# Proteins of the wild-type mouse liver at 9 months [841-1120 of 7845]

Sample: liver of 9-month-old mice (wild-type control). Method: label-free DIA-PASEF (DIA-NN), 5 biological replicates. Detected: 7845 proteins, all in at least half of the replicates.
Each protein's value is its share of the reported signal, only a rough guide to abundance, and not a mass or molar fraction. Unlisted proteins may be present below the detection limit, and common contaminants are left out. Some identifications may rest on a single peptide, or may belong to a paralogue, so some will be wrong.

| symbol | protein | abundance (%) |
| --- | --- | --- |
| Atp11c | Phospholipid-transporting ATPase 11C | 0.02 |
| Arf5 | ADP-ribosylation factor 5 | 0.02 |
| Nipsnap3b | Protein NipSnap homolog 3B | 0.02 |
| Entpd5 | Ectonucleoside triphosphate diphosphohydrolase 5 | 0.02 |
| Rpl22 | Large ribosomal subunit protein eL22 | 0.02 |
| Gstm6 | Glutathione S-transferase Mu 6 | 0.02 |
| Nsfl1c | NSFL1 cofactor p47 | 0.02 |
| Erap1 | Endoplasmic reticulum aminopeptidase 1 | 0.02 |
| Agmat | Guanidino acid hydrolase, mitochondrial | 0.02 |
| Gfm1 | Elongation factor G, mitochondrial | 0.02 |
| Ndufb5 | NADH dehydrogenase [ubiquinone] 1 beta subcomplex subunit 5, mitochondrial | 0.02 |
| C4b | Complement C4-B | 0.02 |
| Gclm | Glutamate--cysteine ligase regulatory subunit | 0.02 |
| Hnrnpa1 | Heterogeneous nuclear ribonucleoprotein A1 | 0.02 |
| Psma6 | Proteasome subunit alpha type-6 | 0.02 |
| Lactb | Serine beta-lactamase-like protein LACTB, mitochondrial | 0.02 |
| Ociad1 | OCIA domain-containing protein 1 | 0.02 |
| Sec24d | SEC24 homolog D, COPII coat complex component | 0.02 |
| Pdzk1 | Na(+)/H(+) exchange regulatory cofactor NHE-RF3 | 0.02 |
| Myo1b | Unconventional myosin-Ib | 0.02 |
| Itgb1 | Integrin beta-1 | 0.02 |
| Yars1 | Tyrosine--tRNA ligase, cytoplasmic | 0.02 |
| Coq9 | Ubiquinone biosynthesis protein COQ9, mitochondrial | 0.02 |
| Rps27 | Small ribosomal subunit protein eS27 | 0.02 |
| Plpbp | Pyridoxal phosphate homeostasis protein | 0.02 |
| Rad23b | UV excision repair protein RAD23 homolog B | 0.02 |
| Ddc | Aromatic-L-amino-acid decarboxylase | 0.019 |
| Txnl1 | Thioredoxin-like protein 1 | 0.019 |
| Eif2s1 | Eukaryotic translation initiation factor 2 subunit 1 | 0.019 |
| Psmc6 | 26S proteasome regulatory subunit 10B | 0.019 |
| Abce1 | ATP-binding cassette sub-family E member 1 | 0.019 |
| Rpl11 | Large ribosomal subunit protein uL5 | 0.019 |
| Dhtkd1 | 2-oxoadipate dehydrogenase complex component E1 | 0.019 |
| Faah | Fatty-acid amide hydrolase 1 | 0.019 |
| Calu | Calumenin | 0.019 |
| Cyp4f14 | Leukotriene-B4 omega-hydroxylase 3 | 0.019 |
| Matr3 | Matrin-3 | 0.019 |
| Cyp4a14 | Cytochrome P450 4A14 | 0.019 |
| Atp5mg | ATP synthase F(0) complex subunit g, mitochondrial | 0.019 |
| Ube2v2 | Ubiquitin-conjugating enzyme E2 variant 2 | 0.019 |
| Ndufs7 | NADH dehydrogenase [ubiquinone] iron-sulfur protein 7, mitochondrial | 0.019 |
| Ech1 | Delta(3,5)-Delta(2,4)-dienoyl-CoA isomerase, mitochondrial | 0.019 |
| Ctnnb1 | Catenin beta-1 | 0.019 |
| Tns1 | Tensin-1 | 0.019 |
| Hsd17b13 | 17-beta-hydroxysteroid dehydrogenase 13 | 0.019 |
| Slco1b2 | Solute carrier organic anion transporter family member 1B2 | 0.019 |
| Mpc2 | Mitochondrial pyruvate carrier 2 | 0.019 |
| H1-0 | Histone H1.0 | 0.019 |
| Ndufv2 | NADH dehydrogenase [ubiquinone] flavoprotein 2, mitochondrial | 0.019 |
| Ywhag | 14-3-3 protein gamma | 0.019 |
| Psmb5 | Proteasome subunit beta type-5 | 0.019 |
| H2-D1 | H-2 class I histocompatibility antigen, D-B alpha chain | 0.019 |
| Psma3 | Proteasome subunit alpha type-3 | 0.019 |
| Acadsb | Short/branched chain specific acyl-CoA dehydrogenase, mitochondrial | 0.019 |
| H2-K1 | H-2 class I histocompatibility antigen, K-B alpha chain | 0.018 |
| Plin2 | Perilipin-2 | 0.018 |
| Fech | Ferrochelatase, mitochondrial | 0.018 |
| Cyp2c54 | Cytochrome P450 2C54 | 0.018 |
| Arfgap2 | ADP-ribosylation factor GTPase-activating protein 2 | 0.018 |
| Sfpq | Splicing factor, proline- and glutamine-rich | 0.018 |
| Ndufs8 | NADH dehydrogenase [ubiquinone] iron-sulfur protein 8, mitochondrial | 0.018 |
| Cars1 | Cysteine--tRNA ligase, cytoplasmic | 0.018 |
| Ttc39c | Tetratricopeptide repeat protein 39C | 0.018 |
| Anxa4 | Annexin A4 | 0.018 |
| Hsd17b8 | (3R)-3-hydroxyacyl-CoA dehydrogenase | 0.018 |
| Ola1 | Obg-like ATPase 1 | 0.018 |
| Rpl30 | Large ribosomal subunit protein eL30 | 0.018 |
| Hp | Haptoglobin | 0.018 |
| Mlec | Malectin | 0.018 |
| Capn2 | Calpain-2 catalytic subunit | 0.018 |
| Ube2n | Ubiquitin-conjugating enzyme E2 N | 0.018 |
| Psmd5 | 26S proteasome non-ATPase regulatory subunit 5 | 0.018 |
| Farsa | Phenylalanine--tRNA ligase alpha subunit | 0.018 |
| Dpp3 | Dipeptidyl peptidase 3 | 0.018 |
| Hars1 | Histidine--tRNA ligase, cytoplasmic | 0.018 |
| Sacm1l | Phosphatidylinositol-3-phosphatase SAC1 | 0.018 |
| Acy1 | Aminoacylase-1 | 0.018 |
| Echdc2 | Enoyl-CoA hydratase domain-containing protein 2, mitochondrial | 0.018 |
| Gphn | Gephyrin | 0.018 |
| Rpl13a | Large ribosomal subunit protein uL13 | 0.018 |
| Acss3 | Acyl-CoA synthetase short-chain family member 3, mitochondrial | 0.018 |
| Scrn2 | Secernin-2 | 0.018 |
| Tpt1 | Translationally-controlled tumor protein | 0.018 |
| Srsf7 | Serine/arginine-rich splicing factor 7 | 0.017 |
| Kng1 | Kininogen-1 | 0.017 |
| Prep | Prolyl endopeptidase | 0.017 |
| Adi1 | Acireductone dioxygenase | 0.017 |
| Actr2 | Actin-related protein 2 | 0.017 |
| Galk1 | Galactokinase | 0.017 |
| Txnrd1 | Thioredoxin reductase 1, cytoplasmic | 0.017 |
| Gss | Glutathione synthetase | 0.017 |
| Cltb | Clathrin light chain B | 0.017 |
| Upb1 | Beta-ureidopropionase | 0.017 |
| Psma5 | Proteasome subunit alpha type-5 | 0.017 |
| Ces1c | Carboxylesterase 1C | 0.017 |
| Vdac3 | Non-selective voltage-gated ion channel VDAC3 | 0.017 |
| Blvra | Biliverdin reductase A | 0.017 |
| Lars1 | Leucine--tRNA ligase, cytoplasmic | 0.017 |
| Utrn | Utrophin | 0.017 |
| Pmpca | Mitochondrial-processing peptidase subunit alpha | 0.017 |
| Gart | Trifunctional purine biosynthetic protein adenosine-3 | 0.017 |
| Rnpep | Aminopeptidase B | 0.017 |
| Dnm1l | Dynamin-1-like protein | 0.017 |
| Psmd7 | 26S proteasome non-ATPase regulatory subunit 7 | 0.017 |
| Tpr | Nucleoprotein TPR | 0.017 |
| Timm44 | Mitochondrial import inner membrane translocase subunit TIM44 | 0.017 |
| Mlycd | Malonyl-CoA decarboxylase, mitochondrial | 0.017 |
| Apoa2 | Apolipoprotein A-II | 0.017 |
| Myom2 | Myomesin 2 | 0.017 |
| Ndufa7 | NADH dehydrogenase [ubiquinone] 1 alpha subcomplex subunit 7 | 0.017 |
| Nrap | Nebulin-related-anchoring protein | 0.017 |
| Eif1 | Eukaryotic translation initiation factor 1 | 0.017 |
| Dnaja1 | DnaJ homolog subfamily A member 1 | 0.017 |
| Rnf213 | E3 ubiquitin-protein ligase RNF213 | 0.017 |
| Aadat | Kynurenine/alpha-aminoadipate aminotransferase, mitochondrial | 0.017 |
| Aldh16a1 | Aldehyde dehydrogenase family 16 member A1 | 0.017 |
| Mgll | Monoglyceride lipase | 0.017 |
| F2 | Prothrombin | 0.017 |
| Eea1 | Early endosome antigen 1 | 0.017 |
| Pitrm1 | Presequence protease, mitochondrial | 0.017 |
| Apoc1 | Apolipoprotein C-I | 0.017 |
| Gfus | GDP-L-fucose synthase | 0.017 |
| Psma4 | Proteasome subunit alpha type-4 | 0.017 |
| Ndufb8 | NADH dehydrogenase [ubiquinone] 1 beta subcomplex subunit 8, mitochondrial | 0.017 |
| Gcat | 2-amino-3-ketobutyrate coenzyme A ligase, mitochondrial | 0.017 |
| Gda | Guanine deaminase | 0.017 |
| Cttn | Src substrate cortactin | 0.017 |
| Atp5f1e | ATP synthase F(1) complex subunit epsilon, mitochondrial | 0.017 |
| Ehd3 | EH domain-containing protein 3 | 0.016 |
| Psmd12 | 26S proteasome non-ATPase regulatory subunit 12 | 0.016 |
| Clpx | ATP-dependent clpX-like chaperone, mitochondrial | 0.016 |
| Lmnb2 | Lamin-B2 | 0.016 |
| Psmb2 | Proteasome subunit beta type-2 | 0.016 |
| Ndufb6 | NADH dehydrogenase [ubiquinone] 1 beta subcomplex subunit 6 | 0.016 |
| Echdc3 | Enoyl-CoA hydratase domain-containing protein 3, mitochondrial | 0.016 |
| Snx2 | Sorting nexin-2 | 0.016 |
| Ndufa8 | NADH dehydrogenase [ubiquinone] 1 alpha subcomplex subunit 8 | 0.016 |
| Tpm3 | Tpm3 protein | 0.016 |
| Psap | Prosaposin | 0.016 |
| Stt3b | Dolichyl-diphosphooligosaccharide--protein glycosyltransferase subunit STT3B | 0.016 |
| Csde1 | Cold shock domain-containing protein E1 | 0.016 |
| FAM120A | Constitutive coactivator of PPAR-gamma-like protein 1 | 0.016 |
| Rdh16 | Retinol dehydrogenase 16 | 0.016 |
| Sf3b1 | Splicing factor 3B subunit 1 | 0.016 |
| Ndufb4 | NADH dehydrogenase [ubiquinone] 1 beta subcomplex subunit 4 | 0.016 |
| Ndufab1 | Acyl carrier protein, mitochondrial | 0.016 |
| As3mt | Arsenite methyltransferase | 0.016 |
| Mybpc3 | Myosin-binding protein C, cardiac-type | 0.016 |
| Fkbp2 | Peptidyl-prolyl cis-trans isomerase FKBP2 | 0.016 |
| Fam162a | Protein FAM162A | 0.016 |
| Sptbn2 | Spectrin beta chain | 0.016 |
| Rab18 | Ras-related protein Rab-18 | 0.016 |
| Sec63 | Translocation protein SEC63 homolog | 0.016 |
| Lmnb1 | Lamin-B1 | 0.016 |
| Pdlim1 | PDZ and LIM domain protein 1 | 0.016 |
| Dnm2 | Dynamin-2 | 0.016 |
| Sars1 | Serine--tRNA ligase, cytoplasmic | 0.016 |
| Mtnd1 | NADH-ubiquinone oxidoreductase chain 1 | 0.016 |
| Npm1 | Nucleophosmin | 0.016 |
| Bpnt1 | 3'(2'),5'-bisphosphate nucleotidase 1 | 0.016 |
| Tjp1 | Tight junction protein 1 | 0.016 |
| Dhcr24 | Delta(24)-sterol reductase | 0.016 |
| Ank1 | Ankyrin-1 | 0.016 |
| Cox7c | Cytochrome c oxidase subunit 7C, mitochondrial | 0.016 |
| Urod | Uroporphyrinogen decarboxylase | 0.016 |
| Npepps | Puromycin-sensitive aminopeptidase | 0.016 |
| Fkbp3 | Peptidyl-prolyl cis-trans isomerase FKBP3 | 0.016 |
| Myom1 | Myomesin-1 | 0.016 |
| Nrdc | Nardilysin | 0.016 |
| Egfr | Epidermal growth factor receptor | 0.016 |
| Stbd1 | Starch-binding domain-containing protein 1 | 0.016 |
| Gars1 | Glycine--tRNA ligase | 0.016 |
| Anp32a | Acidic leucine-rich nuclear phosphoprotein 32 family member A | 0.016 |
| Pitpnb | Phosphatidylinositol transfer protein beta isoform | 0.015 |
| A1cf | APOBEC1 complementation factor | 0.015 |
| Auh | Methylglutaconyl-CoA hydratase, mitochondrial | 0.015 |
| Nedd4 | E3 ubiquitin-protein ligase NEDD4 | 0.015 |
| Atp6v1a | V-type proton ATPase catalytic subunit A | 0.015 |
| Sec24c | SEC24 homolog C, COPII coat complex component | 0.015 |
| Hmgcs1 | Hydroxymethylglutaryl-CoA synthase, cytoplasmic | 0.015 |
| Afg3l2 | Mitochondrial inner membrane m-AAA protease component AFG3L2 | 0.015 |
| Sec11a | Signal peptidase complex catalytic subunit SEC11A | 0.015 |
| Fdx1 | Adrenodoxin, mitochondrial | 0.015 |
| Eif4b | Eukaryotic translation initiation factor 4B | 0.015 |
| Dpysl2 | Dihydropyrimidinase-related protein 2 | 0.015 |
| Cap1 | Adenylyl cyclase-associated protein 1 | 0.015 |
| Rhoa | Transforming protein RhoA | 0.015 |
| Cgn | Cingulin | 0.015 |
| Cdc42 | Cell division control protein 42 homolog | 0.015 |
| Mrc1 | Macrophage mannose receptor 1 | 0.015 |
| Ppid | Peptidyl-prolyl cis-trans isomerase D | 0.015 |
| Rmdn3 | Regulator of microtubule dynamics protein 3 | 0.015 |
| Tnxb | Tenascin XB | 0.015 |
| Lrpap1 | Alpha-2-macroglobulin receptor-associated protein | 0.015 |
| Col6a2 | Collagen alpha-2(VI) chain | 0.015 |
| Ces1e | Carboxylesterase 1E | 0.015 |
| Tmed10 | Transmembrane emp24 domain-containing protein 10 | 0.015 |
| Acp1 | Low molecular weight phosphotyrosine protein phosphatase | 0.015 |
| Ctsz | Cathepsin Z | 0.015 |
| St13 | Hsc70-interacting protein | 0.015 |
| Serpinc1 | Antithrombin-III | 0.015 |
| Rab1b | Ras-related protein Rab-1B | 0.015 |
| Arpc3 | Actin-related protein 2/3 complex subunit 3 | 0.015 |
| Vapb | Vesicle-associated membrane protein-associated protein B | 0.015 |
| Lypla1 | Acyl-protein thioesterase 1 | 0.015 |
| Anpep | Aminopeptidase N | 0.015 |
| L2hgdh | L-2-hydroxyglutarate dehydrogenase, mitochondrial | 0.015 |
| Gusb | Beta-glucuronidase | 0.015 |
| Rpl35 | Large ribosomal subunit protein uL29 | 0.015 |
| Pfkfb1 | 6-phosphofructo-2-kinase/fructose-2,6-bisphosphatase 1 | 0.015 |
| Cobll1 | Cordon-bleu protein-like 1 | 0.015 |
| Tubb5 | Tubulin beta-5 chain | 0.015 |
| Myo6 | Unconventional myosin-VI | 0.015 |
| Nsf | Vesicle-fusing ATPase | 0.015 |
| Vps13c | Intermembrane lipid transfer protein VPS13C | 0.015 |
| Slc38a3 | Sodium-coupled neutral amino acid transporter 3 | 0.015 |
| Etnppl | Ethanolamine-phosphate phospho-lyase | 0.015 |
| Tmem135 | Transmembrane protein 135 | 0.015 |
| Hao1 | 2-Hydroxyacid oxidase 1 | 0.014 |
| Asah1 | Acid ceramidase | 0.014 |
| Septin9 | Septin-9 | 0.014 |
| Ndufa12 | NADH dehydrogenase [ubiquinone] 1 alpha subcomplex subunit 12 | 0.014 |
| Macf1 | Microtubule-actin cross-linking factor 1, isoforms 1/2/3/4 | 0.014 |
| Arpc4 | Actin-related protein 2/3 complex subunit 4 | 0.014 |
| Eef1b | Elongation factor 1-beta | 0.014 |
| Gspt1 | Eukaryotic peptide chain release factor GTP-binding subunit ERF3A | 0.014 |
| Iqgap1 | Ras GTPase-activating-like protein IQGAP1 | 0.014 |
| H2ac4/H2ac6/H2ac7/… | Histone H2A type 1-B | 0.014 |
| Rps17 | Small ribosomal subunit protein eS17 | 0.014 |
| Mtdh | Protein LYRIC | 0.014 |
| Pfkl | ATP-dependent 6-phosphofructokinase, liver type | 0.014 |
| Rpl34 | Large ribosomal subunit protein eL34 | 0.014 |
| Nat8f1 | N-acetyltransferase 8 (GCN5-related) family member 1 | 0.014 |
| Rpl28 | Large ribosomal subunit protein eL28 | 0.014 |
| Dhfr | Dihydrofolate reductase | 0.014 |
| Slco1a1 | Solute carrier organic anion transporter family member 1A1 | 0.014 |
| Macrod1 | ADP-ribose glycohydrolase MACROD1 | 0.014 |
| Apool | MICOS complex subunit Mic27 | 0.014 |
| Hnrnpc | Heterogeneous nuclear ribonucleoproteins C1/C2 | 0.014 |
| Arhgdia | Rho GDP-dissociation inhibitor 1 | 0.014 |
| Myl12a | Myosin, light chain 12A, regulatory, non-sarcomeric | 0.014 |
| Pdcd6 | Programmed cell death protein 6 | 0.014 |
| Abcc6 | ATP-binding cassette sub-family C member 6 | 0.014 |
| Gnai2 | Guanine nucleotide-binding protein G(i) subunit alpha-2 | 0.014 |
| Rps23 | Small ribosomal subunit protein uS12 | 0.014 |
| Myl9 | Myosin regulatory light polypeptide 9 | 0.014 |
| Rdh11 | Retinol dehydrogenase 11 | 0.014 |
| Eppk1 | Epiplakin | 0.014 |
| Cstb | Cystatin-B | 0.014 |
| Tagln2 | Transgelin-2 | 0.014 |
| Nat2 | Arylamine N-acetyltransferase 2 | 0.014 |
| Grpel1 | GrpE protein homolog 1, mitochondrial | 0.014 |
| Ecpas | Proteasome adapter and scaffold protein ECM29 | 0.014 |
| Anp32b | Acidic leucine-rich nuclear phosphoprotein 32 family member B | 0.014 |
| Vwa5a | von Willebrand factor A domain-containing protein 5A | 0.014 |
| Tubb2a | Tubulin beta-2A chain | 0.014 |
| Pcyox1 | Prenylcysteine oxidase 1 | 0.014 |
| Cyp2c50 | Cytochrome P450 2C50 | 0.014 |
| Afg2a | ATPase family gene 2 protein homolog A | 0.014 |
| Actb | Actin, cytoplasmic 1 | 0.014 |
| Hsd3b5 | NADPH-dependent 3-keto-steroid reductase Hsd3b5 | 0.013 |
| Acsf3 | Malonate--CoA ligase ACSF3, mitochondrial | 0.013 |
| Efhd2 | EF-hand domain-containing protein D2 | 0.013 |
| Aspg | 60 kDa lysophospholipase | 0.013 |
| Col6a1 | Collagen alpha-1(VI) chain | 0.013 |
| Paics | Bifunctional phosphoribosylaminoimidazole carboxylase/phosphoribosylaminoimidazole succinocarboxamide synthetase | 0.013 |
| Txnrd2 | Thioredoxin reductase 2, mitochondrial | 0.013 |
| Clu | Clusterin | 0.013 |
| Ndufs6 | NADH dehydrogenase [ubiquinone] iron-sulfur protein 6, mitochondrial | 0.013 |
| Isoc1 | Isochorismatase domain-containing protein 1 | 0.013 |
| Eif3d | Eukaryotic translation initiation factor 3 subunit D | 0.013 |
| Thrsp | Thyroid hormone-inducible hepatic protein | 0.013 |
| Stat1 | Signal transducer and activator of transcription 1 | 0.013 |
| Acsm3 | Acyl-coenzyme A synthetase ACSM3, mitochondrial | 0.013 |
| Arpc1b | Actin-related protein 2/3 complex subunit 1B | 0.013 |
| Hm13 | Signal peptide peptidase | 0.013 |
| Timm13 | Mitochondrial import inner membrane translocase subunit Tim13 | 0.013 |
| Cyp7b1 | Cytochrome P450 7B1 | 0.013 |
| Tdo2 | Tryptophan 2,3-dioxygenase | 0.013 |
| G6pc1 | Glucose-6-phosphatase catalytic subunit 1 | 0.013 |